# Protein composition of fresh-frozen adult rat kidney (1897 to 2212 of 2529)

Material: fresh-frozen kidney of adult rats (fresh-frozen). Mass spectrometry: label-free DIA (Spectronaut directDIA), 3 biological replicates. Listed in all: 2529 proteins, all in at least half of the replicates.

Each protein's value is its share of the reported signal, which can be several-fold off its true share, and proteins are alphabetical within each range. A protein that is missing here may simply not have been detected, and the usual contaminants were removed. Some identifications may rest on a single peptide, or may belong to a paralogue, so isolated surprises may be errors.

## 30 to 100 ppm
• Aarsd1 – Alanyl-tRNA editing protein Aarsd1 [Q5XI97]
• Ablim1 – Actin-binding LIM protein 1 [A0A8I5Y6A1]
• Acaca – Acetyl-CoA carboxylase 1 [P11497]
• Acbd5 – Acyl-CoA-binding domain-containing protein 5 [A0FKI7]
• Acot8 – Acyl-coenzyme A thioesterase 8 [Q8VHK0]
• Acp6 – Acid phosphatase 6, lysophosphatidic [Q4FZU0]
• Acsm1 – medium-chain acyl-CoA ligase [A0A0G2K125]
• Actl6a – Actin-like protein 6A [A0A8I6AT89]
• Adh6 – Alcohol dehydrogenase 6 [Q5XI95]
• Adsl – Adenylosuccinate lyase [A0A8I5ZTN5]
• Afdn – Afadin [O35889]
• Aimp2 – Aminoacyl tRNA synthase complex-interacting multifunctional protein 2 [Q32PX2]
• Akr1c9 – 3-alpha-hydroxysteroid dehydrogenase [P23457]
• Akr1e2 – 1,5-anhydro-D-fructose reductase [Q5U1Y4]
• Aldh5a1 – Succinate-semialdehyde dehydrogenase, mitochondrial [A0A8I5ZLJ2]
• Ap3m1 – AP-3 complex subunit mu-1 [P53676]
• Arfgef2 – Brefeldin A-inhibited guanine nucleotide-exchange protein 2 [Q7TSU1]
• Arl6ip5 – PRA1 family protein 3 [Q9ES40]
• Atg3 – Ubiquitin-like-conjugating enzyme ATG3 [Q6AZ50]
• Atp1b3 – Sodium/potassium-transporting ATPase subunit beta-3 [Q63377]
• Atp2b4 – Plasma membrane calcium-transporting ATPase 4 [Q64542]
• Atp6v0a1 – V-type proton ATPase 116 kDa subunit a 1 [P25286]
• Atp6v0c – V-type proton ATPase 16 kDa proteolipid subunit c [P63081]
• Birc6 – Dual E2 ubiquitin-conjugating enzyme/E3 ubiquitin-protein ligase BIRC6 [A0A0G2JZ53]
• Bola1 – BolA-like protein 1 [Q06C60]
• Brox – BRO1 domain-containing protein BROX [Q4V8K5]
• C1h19orf12 – Similar to human chromosome 19 open reading frame 12 [D3ZWS2]
• C2cd2l – C2CD2-like [F7EUW3]
• C5h1orf50 – Similar to human chromosome 1 open reading frame 50 [D4A7G9]
• Card19 – Caspase recruitment domain-containing protein 19 [A0A0G2K7J6]
• Cask – Peripheral plasma membrane protein CASK [Q62915]
• Casp6 – Caspase-6 [F6Q5I5]
• Cast – Calpastatin [P27321]
• Cav2 – Caveolin-2 [Q2IBC5]
• Cbx3 – Chromobox 3 [Q5RJK5]
• Ccar1 – Cell division cycle and apoptosis regulator protein 1 [A0A8I6A183]
• Ccar2 – Cell cycle and apoptosis regulator 2 [F1LM55]
• Ccdc22 – Coiled-coil domain-containing protein 22 [P86182]
• Ccs – Copper chaperone for superoxide dismutase [Q9JK72]
• Cdh1 – Cadherin-1 [Q9R0T4]
• Cdh2 – Cadherin-2 [Q9Z1Y3]
• Cfb – Complement factor B [G3V615]
• Chd4 – Chromodomain helicase DNA binding protein 4 [A0A8I6ACF8]
• Cirbp – Cold-inducible RNA-binding protein [P60825]
• Ckap5 – Cytoskeleton-associated protein 5 [A0A8I6ALB1]
• Clmn – Calmin [A0A8I5ZQ75]
• Cmc2 – COX assembly mitochondrial protein [A0A8I5ZLA6]
• Cnbp – CCHC-type zinc finger nucleic acid binding protein [P62634]
• Cobll1 – Cordon-bleu WH2 repeat protein-like 1 [A0A8I5ZL13]
• Commd3 – COMM domain-containing protein 3 [Q6P9U3]
• Comtd1 – Catechol-O-methyltransferase domain containing 1 [D3ZM21]
• Copg2 – Coatomer subunit gamma [A0A0H2UHV9]
• Cops7a – COP9 signalosome subunit 7A [A0A8I5ZU93]
• Coq3 – Ubiquinone biosynthesis O-methyltransferase, mitochondrial [Q63159]
• Crip2 – Cysteine-rich protein 2 [P36201]
• Csnk1a1 – non-specific serine/threonine protein kinase [D3ZRE3]
• Cul1 – Cullin 1 [A0A0G2K8N8]
• Cul3 – Cullin-3 [B5DF89]
• Cul4a [F7FNG5]
• Cyp2d26 – Cytochrome P450 2D26 [P10634]
• Cyp2e1 – Cytochrome P450 2E1 [P05182]
• Cyrib – CYFIP related Rac1 interactor B [A0A0G2JXI6]
• Ddx4 – RNA helicase [A0A8I5ZVB9]
• Denr – Density-regulated protein [D3ZU54]
• Diaph1 – Protein diaphanous homolog 1 [F1M775]
• Dlg1 – Disks large homolog 1 [Q62696]
• Dmtn – Dematin [A0A8I5ZXT2]
• Dpysl3 – Dihydropyrimidinase-related protein 3 [Q62952]
• Dynll1 – Dynein light chain 1, cytoplasmic [P63170]
• Dynlt1 – Dynein light chain Tctex-type 1 [Q9Z336]
• Echdc1 – Ethylmalonyl-CoA decarboxylase [Q6AYG5]
• Edf1 – Endothelial differentiation-related factor 1 [P69736]
• Eea1 – Early endosome antigen 1 [A0A0G2K051]
• Efhd2 – EF-hand domain-containing protein D2 [Q4FZY0]
• Eif1a – Eukaryotic translation initiation factor 1A [Q6VV72]
• Eif2b2 – Translation initiation factor eIF2B subunit beta [Q62818]
• Eif3m – Eukaryotic translation initiation factor 3 subunit M [A0A8I5XV17]
• Eif4g3 – Eukaryotic translation initiation factor 4 gamma, 3 [A0A0G2JY73]
• Elob-ps4 – Elongin B, pseduogene 4 [A0A8I6AJR9]
• Emilin1 – Elastin microfibril interfacer 1 [A0A8I6AGS7]
• Enpp5 – Ectonucleotide pyrophosphatase/phosphodiesterase family member 5 [P84039]
• ENSRNOG00000062500 [A0A8I5Y2B8]
• Epn1 – Epsin-1 [O88339]
• Epn3 – Epsin-3 [Q4V882]
• Eps8 – Epidermal growth factor receptor kinase substrate 8 [F1M3L7]
• Eps8l2 – Epidermal growth factor receptor kinase substrate 8-like protein 2 [A0A8I5XWE3]
• Erap1 – Endoplasmic reticulum aminopeptidase 1 [Q9JJ22]
• Exoc1 – Exocyst complex component 1 [A0A0G2JYT4]
• Exoc2 – Exocyst complex component 2 [A0A0G2K166]
• Exoc4 – Exocyst complex component 4 [Q62824]
• Faf2 – Fas associated factor family member 2 [A0A8I5ZPX1]
• Fam136a – Protein FAM136A [B0BN94]
• Fam234a – Protein FAM234A [Q5M7W6]
• Fam98b – Family with sequence similarity 98, member B [D4AE02]
• Fdps – Farnesyl pyrophosphate synthase [P05369]
• Fhl1 – Four and a half LIM domains protein 1 [Q9WUH4]
• Fhl2 – Four and a half LIM domains protein 2 [O35115]
• Fkbp8 – Peptidyl-prolyl cis-trans isomerase FKBP8 [Q3B7U9]
• Flot1 – Flotillin-1 [Q9Z1E1]
• Fth1 [A0A8I5ZU81]
• Ftl1 – Ferritin light chain 1 [P02793]
• Gapvd1 – GTPase activating protein and VPS9 domains 1 [A0A8I5Y674]
• Gas2 – Growth arrest-specific protein 2 [G3V857]
• Gca – Grancalcin [A0A8I5ZL87]
• Ggact – Gamma-glutamylaminecyclotransferase [Q4KM86]
• Ghitm – Growth hormone-inducible transmembrane protein [Q5XIA8]
• Glg1 – Golgi apparatus protein 1 [Q62638]
• Glrx – Glutaredoxin-1 [Q9ESH6]
• Gls2 – Glutaminase liver isoform, mitochondrial [P28492]
• GLTP – Glycolipid transfer protein [B0BNM9]
• Gna11 – Guanine nucleotide-binding protein subunit alpha-11 [Q9JID2]
• Gna13 – Guanine nucleotide-binding protein subunit alpha-13 [Q6Q7Y5]
• Gnai3 – Guanine nucleotide-binding protein G(i) subunit alpha-3 [P08753]
• Gnpnat1 [B1H249]
• Gorasp2 – Golgi reassembly stacking protein 2 [A0A0G2K3Q2]
• Gstm1 – Glutathione S-transferase Mu 1 [P04905]
• Gstm7 – Glutathione S-transferase Mu 7 [P08009]
• Gusb – Beta-glucuronidase [P06760]
• H6pd – GDH/6PGL endoplasmic bifunctional protein [D4A7D7]
• Hacd3 – Very-long-chain (3R)-3-hydroxyacyl-CoA dehydratase [D4ABI7]
• Hdgfl3 – Hepatoma-derived growth factor-related protein 3 [Q923W4]
• Hgs – Hepatocyte growth factor-regulated tyrosine kinase substrate [Q9JJ50]
• Hint3 – Adenosine 5'-monophosphoramidase HINT3 [Q8K3P7]
• Hnrnph3 – Heterogeneous nuclear ribonucleoprotein H3 [A0A0G2JVA2]
• Hnrnpll – Heterogeneous nuclear ribonucleoprotein L-like [D4A3E1]
• Hnrnpul1 – Heterogeneous nuclear ribonucleoprotein U-like 1 [D4A962]
• Hpca – Neuron-specific calcium-binding protein hippocalcin [P84076]
• Hsd17b11 – Estradiol 17-beta-dehydrogenase 11 [Q6AYS8]
• Ifi47 – Interferon gamma inducible protein 47 [E9PU10]
• Igf2r – Insulin-like growth factor 2 receptor [A0A8I6AI55]
• Igfbp6 – Insulin-like growth factor-binding protein 6 [P35572]
• Igg-2a – Ig gamma-2A chain C region [P20760]
• Ilvbl – 2-hydroxyacyl-CoA lyase 2 [D4ACG2]
• Inhca – Inhibitor of carbonic anhydrase [A0A0G2K896]
• Ipo5 – Importin 5 [D4A781]
• Ipo7 – Importin 7 [D4AE96]
• Irgq – Immunity-related GTPase Q [A0A8I5ZUT2]
• Iscu – Iron-sulfur cluster assembly enzyme ISCU [B2RZ79]
• Itga3 – Integrin alpha-3 [D3ZCG9]
• Itih2 – Inter-alpha-trypsin inhibitor heavy chain 2 [A0A8I5ZVC4]
• Kctd12 – Potassium channel tetramerization domain containing 12 [A0A8I5Y7I2]
• Kif13b – Kinesin family member 13B [A0A0G2K8Z9]
• Kpna3 – Importin subunit alpha [A0A8I5ZWC6]
• Kpna6 – Importin subunit alpha [A0A0G2JZS1]
• Ktn1 – Kinectin 1 [A0A8I5Y832]
• L2hgdh – L-2-hydroxyglutarate dehydrogenase, mitochondrial [D3ZVS2]
• Lars1 – Leucine--tRNA ligase, cytoplasmic [Q5PPJ6]
• Lmnb2 – Lamin B2 [A0A8I5ZMS1]
• Lonp2 – Lon protease homolog 2, peroxisomal [Q3MIB4]
• Lpcat3 – Lysophospholipid acyltransferase 5 [Q5FVN0]
• Lrba – Lipopolysaccharide-responsive and beige-like anchor protein [A0A0G2JYI0]
• Lrrc19 – Leucine-rich repeat-containing protein 19 [D4A6K7]
• Lsm6 – U6 snRNA-associated Sm-like protein LSm6 [D3ZG07]
• Lsm8 [B2RZB6]
• Lss – Terpene cyclase/mutase family member [A0A0G2JVC8]
• Macf1 – Microtubule-actin cross-linking factor 1 [D3ZHV2]
• Magohb – Mago homolog B, exon junction complex subunit [F1M0X6]
• Map2k1 – Dual specificity mitogen-activated protein kinase kinase 1 [Q01986]
• Mapk14 – Mitogen-activated protein kinase 14 [P70618]
• Marcks – Myristoylated alanine-rich C-kinase substrate [P30009]
• Mavs – Mitochondrial antiviral-signaling protein [Q66HG9]
• Mcam – Cell surface glycoprotein MUC18 [Q9EPF2]
• Mecp2 – Methyl-CpG-binding protein 2 [Q00566]
• Metap2 – Methionine aminopeptidase 2 [P38062]
• Mia3 – MIA SH3 domain ER export factor 3 [A0A0G2JVM2]
• Misp3 – MISP family member 3 [A0A8I5ZT17]
• Mprip – Myosin phosphatase Rho-interacting protein [Q9ERE6]
• Mrpl14 – Large ribosomal subunit protein uL14m [Q7M0E7]
• Mrpl37 – Large ribosomal subunit protein mL37 [Q6AXT0]
• Mrps27 – Small ribosomal subunit protein mS27 [D4A3E8]
• Mrps7 – Small ribosomal subunit protein uS7m [Q5I0K8]
• Msrb2 – Methionine-R-sulfoxide reductase B2, mitochondrial [Q4FZX5]
• Mt1 – Metallothionein-1 [P02803]
• Mt2 – Metallothionein-2 [P04355]
• Mta2 – Metastasis associated 1 family, member 2 [F7F888]
• Mtfr1l – Mitochondrial fission regulator 1-like [Q5XII9]
• Mug6 – C3 and PZP-like, alpha-2-macroglobulin domain containing 8 [A0A8I6AMC9]
• Naa15 – N(alpha)-acetyltransferase 15, NatA auxiliary subunit [A0A8I6A145]
• Naa50 – N-alpha-acetyltransferase 50 [A0A8I5ZQ10]
• Nadk2 – NAD kinase 2, mitochondrial [Q1HCL7]
• Nasp – Nuclear autoantigenic sperm protein [Q66HD3]
• Nckap1 – Nck-associated protein 1 [P55161]
• Ndufaf4 – NADH dehydrogenase [ubiquinone] 1 alpha subcomplex assembly factor 4 [Q9NQR8]
• Nfu1 – NFU1 iron-sulfur cluster scaffold homolog, mitochondrial [D3ZA85]
• Nop58 – Nucleolar protein 58 [Q9QZ86]
• Nploc4 – Nuclear protein localization protein 4 homolog [Q9ES54]
• Nt5c2 – Cytosolic purine 5'-nucleotidase [D3ZMY7]
• Ntpcr – Nucleoside-triphosphatase, cancer-related [A0A8I6A3A7]
• Nubp2 – Cytosolic Fe-S cluster assembly factor NUBP2 [Q68FS1]
• Nucb2 – Nucleobindin-2 [Q9JI85]
• Nudcd2 – NudC domain-containing protein 2 [Q5M823]
• Nudt19 – Acyl-coenzyme A diphosphatase NUDT19 [Q6AYD9]
• Nudt21 – Cleavage and polyadenylation specificity factor subunit 5 [Q4KM65]
• Ogt – UDP-N-acetylglucosamine--peptide N-acetylglucosaminyltransferase 110 kDa subunit [P56558]
• P21794 – Hormone-induced protein 70 kDa
• P4ha1 – Prolyl 4-hydroxylase subunit alpha-1 [P54001]
• Pafah1b3 – Platelet-activating factor acetylhydrolase IB subunit alpha1 [O35263]
• Paip1 – Polyadenylate-binding protein-interacting protein 1 [A0A0G2JVP5]
• Pals2 – Protein associated with LIN7 2, MAGUK p55 family member [A0A0G2K4N7]
• Pam16 – Presequence translocase associated motor 16 [A0A8I5ZMD9]
• Parp1 – Poly [ADP-ribose] polymerase 1 [P27008]
• Pcnp – PEST proteolytic signal-containing nuclear protein [A0A8I5ZNV8]
• Pcyox1l – Pcyox1l protein [B5DEI0]
• Pdcd5 – Programmed cell death protein 5 [M0RAY1]
• Pex19 – Peroxisomal biogenesis factor 19 [Q9QYU1]
• Pfas – Phosphoribosylformylglycinamidine synthase [D4AB17]
• Pfkp – ATP-dependent 6-phosphofructokinase, platelet type [P47860]
• Pfn2 – Profilin-2 [Q9EPC6]
• Pgam5 – Serine/threonine-protein phosphatase PGAM5, mitochondrial [G3V9N1]
• Pgk2 – Phosphoglycerate kinase [Q5XIV1]
• Phykpl – 5-phosphohydroxy-L-lysine phospho-lyase [A0A0G2K1L2]
• Pitpna – Phosphatidylinositol transfer protein alpha isoform [P16446]
• Plaa – Phospholipase A-2-activating protein [P54319]
• Plbd2 – Putative phospholipase B-like 2 [Q4QQW8]
• Postn – Periostin [A0A0G2K692]
• Ppih – Peptidyl-prolyl cis-trans isomerase [A0A8I6A6F0]
• Ppil1 – Peptidyl-prolyl cis-trans isomerase [Q4KLI4]
• Ppp1r12a – Protein phosphatase 1 regulatory subunit 12A [Q10728]
• Ppp2r2a – Serine/threonine-protein phosphatase 2A 55 kDa regulatory subunit B alpha isoform [P36876]
• Ppp5c – Serine/threonine-protein phosphatase 5 [P53042]
• Ppt1 – Palmitoyl-protein thioesterase 1 [P45479]
• Prdx4 – Peroxiredoxin-4 [Q9Z0V5]
• Prkcd – Protein kinase C delta type [P09215]
• Prpf8 – Pre-mRNA-processing-splicing factor 8 [G3V6H2]
• Psmf1 – Proteasome inhibitor PI31 subunit [Q5XIU5]
• Pspc1 – Paraspeckle component 1 [Q4KLH4]
• Ptrh2 [Q5XI86]
• Puf60 – Poly(U)-binding-splicing factor PUF60 [A0A8I5ZME8]
• Rab2b [A0A8I5ZKQ1]
• Rabggta – Geranylgeranyl transferase type-2 subunit alpha [Q08602]
• Rai14 – Ankycorbin [Q5U312]
• Rap1gds1 – Rap1 GTPase-GDP dissociation stimulator 1 [F1M7Y3]
• Rcn1 – Reticulocalbin-1 [D3ZUB0]
• Rcn2 – Reticulocalbin-2 [Q62703]
• Rdh11 – NADP-retinol dehydrogenase [A0A8I6G5Z7]
• Renbp – N-acylglucosamine 2-epimerase [P51607]
• Rer1 – Protein RER1 [Q498C8]
• Rhob – Rho-related GTP-binding protein RhoB [P62747]
• Rock2 – Rho-associated protein kinase [A0A0G2K5N6]
• Rpia – ribose-5-phosphate isomerase [A0A8I6AS52]
• Rprd1b – Regulation of nuclear pre-mRNA domain-containing protein [B5DEK0]
• RT1-Bb – RT1 class II, locus Bb [A0A0G2JX83]
• Rwdd1 – RWD domain-containing protein 1 [Q99ND9]
• Sap18 – Histone deacetylase complex subunit SAP18 [G3V7F6]
• Scamp1 – Secretory carrier-associated membrane protein 1 [P56603]
• Scarb2 – Lysosome membrane protein 2 [P27615]
• Scoc – Short coiled-coil protein [Q5RJZ6]
• Scrn2 – Secernin-2 [Q6AYR8]
• Scrn3 – Secernin 3 [A0A0G2K189]
• Sec11a – Signal peptidase complex catalytic subunit SEC11A [P42667]
• Sec23b – Protein transport protein SEC23 [D3ZCT7]
• Sec23ip – SEC23-interacting protein [G3V8Q8]
• Sec24c – SEC24 homolog C, COPII coat complex component [A0A0G2JZF0]
• Sec61a1 – Protein transport protein Sec61 subunit alpha isoform 1 [P61621]
• Sec61b [B2RZD1]
• Sec62 – Translocation protein SEC62 [A0A8I6A8V9]
• Septin3 – Neuronal-specific septin-3 [Q9WU34]
• Serpinf2 – Serpin family F member 2 [A0A8I6AQI7]
• Sf3a1 – Splicing factor 3A subunit 1 [D3ZQM0]
• Sf3b1 – Splicing factor 3B subunit 1 [G3V7T6]
• Sirt2 – NAD-dependent protein deacetylase [A0A0G2JWM2]
• Sirt5 – NAD-dependent protein deacylase sirtuin-5, mitochondrial [Q68FX9]
• Slc15a2 – Solute carrier family 15 member 2 [Q63424]
• Slc1a1 – Excitatory amino acid transporter 3 [P51907]
• Slc22a1 – Solute carrier family 22 member 1 [Q63089]
• Slc27a1 – long-chain-fatty-acid--CoA ligase [A0A8I5YCE2]
• Slc47a1 – Multidrug and toxin extrusion protein 1 [Q5I0E9]
• Smap1 – Small ArfGAP 1 [A0A8I6AHW7]
• Smu1 – WD40 repeat-containing protein SMU1 [Q99M63]
• Snrpa – U1 small nuclear ribonucleoprotein A [Q5U214]
• Snrpa1 – Small nuclear ribonucleoprotein polypeptide A' [D3ZZR5]
• Spp1 – Osteopontin [P08721]
• Sqor – Sulfide:quinone oxidoreductase, mitochondrial [A0A8I6A347]
• Src – Proto-oncogene tyrosine-protein kinase Src [Q9WUD9]
• Srrm2 – Serine/arginine repetitive matrix 2 [A0A0G2K2M9]
• Stam – Signal transducing adaptor molecule [A0A8I6A2K6]
• Stt3b – Dolichyl-diphosphooligosaccharide--protein glycosyltransferase subunit STT3B [A0A8I5ZNT8]
• Stxbp2 – Syntaxin-binding protein 2 [Q62753]
• Stxbp3 – Syntaxin binding protein 3 [A0A8I6AMM9]
• Sugt1 – Protein SGT1 homolog [B0BN85]
• Sult1a1 – Sulfotransferase 1A1 [P17988]
• Tapbp – TAP binding protein [A0A8I5ZLY7]
• Tex264 – Testis expressed 264 [A0A8I5Y6S9]
• Thop1 – Thimet oligopeptidase [P24155]
• Tiprl – TIP41-like protein [A2VCX1]
• Tmx1 – Thioredoxin-related transmembrane protein 1 [A0A8I6A1Z5]
• Tnpo1 – Transportin-1 [A0A8I6AG33]
• Tom1 – Target of myb1 membrane trafficking protein [F7EYC4]
• Tomm20 – Mitochondrial import receptor subunit TOM20 homolog [Q62760]
• Tomm34 – Mitochondrial import receptor subunit TOM34 [Q3KRD5]
• Tor1aip1 – Torsin-1A-interacting protein 1 [Q5PQX1]
• Trim25 – E3 ubiquitin/ISG15 ligase TRIM25 [D4A9N5]
• Trnt1 – CCA tRNA nucleotidyltransferase 1, mitochondrial [Q4VBH2]
• Trpv4 – Transient receptor potential cation channel subfamily V member 4 [Q9ERZ8]
• Tsfm – Elongation factor Ts, mitochondrial [Q9QYU2]
• Ttc38 – Tetratricopeptide repeat protein 38 [D4ACL2]
• Txndc5 – protein disulfide-isomerase [A0A8I6APN3]
• Ubap2l – Ubiquitin associated protein 2-like [A0A8I5ZUK2]
• Ube2v2 – Ubiquitin-conjugating enzyme E2 variant 2 [Q7M767]
• Uchl5 – Ubiquitin carboxyl-terminal hydrolase [A0A8I6GL10]
• Uggt1 – UDP-glucose:glycoprotein glucosyltransferase 1 [Q9JLA3]
• Ugt2b34 – UDP-glucuronosyltransferase [D4A132]
• Usp7 – Ubiquitin carboxyl-terminal hydrolase 7 [A0A8I6AKU3]
• Usp9x – ubiquitinyl hydrolase 1 [A0A0G2K2C7]
• Utrn – Utrophin [G3V7L1]
• Vps13a – Vacuolar protein sorting 13 homolog A [A0A8I5ZJJ9]
• Vps13c – Vacuolar protein sorting 13 homolog C [A0A8I5ZMR7]
• Vps26b – VPS26 retromer complex component B [B1WBS4]
• Vps35l – VPS35 endosomal protein-sorting factor-like [Q5XI83]
• Vta1 – Vesicle trafficking 1 [A0A096MKH2]
• Wasl – Actin nucleation-promoting factor WASL [O08816]
• Wdr13 – WD repeat domain 13 [G3V6Q3]
• Wdr77 – Methylosome protein WDR77 [Q4QR85]
• Wfs1 – Wolframin ER transmembrane glycoprotein [E9PT53]
• Ykt6 – Synaptobrevin homolog YKT6 [Q5EGY4]
• Zmpste24 – CAAX prenyl protease [D4A5K6]